== Oryza sativa Xyloglucan endotransglucosylase/hydrolase (Os06g0697000) ==

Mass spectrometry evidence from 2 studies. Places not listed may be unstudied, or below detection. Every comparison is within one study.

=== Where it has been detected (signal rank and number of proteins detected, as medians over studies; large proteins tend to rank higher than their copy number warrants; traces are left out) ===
* shoot (Oryza sativa with Rhizoctonia solani): rank 1100 of 4300 (1 study)
* shoot: rank 1500 of 4300 (1 study)

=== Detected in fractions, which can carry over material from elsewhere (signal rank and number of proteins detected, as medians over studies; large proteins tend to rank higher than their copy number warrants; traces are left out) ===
* shoot, extracellular vesicles (Oryza sativa with Rhizoctonia solani): rank 800 of 3300 (1 study)
* shoot, extracellular vesicles: rank 1100 of 3900 (1 study)

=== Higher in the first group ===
* leaves of two-week-old hydroponically grown rice plants | 150 mM NaCl (12 h) vs untreated | 4.1x (n=3)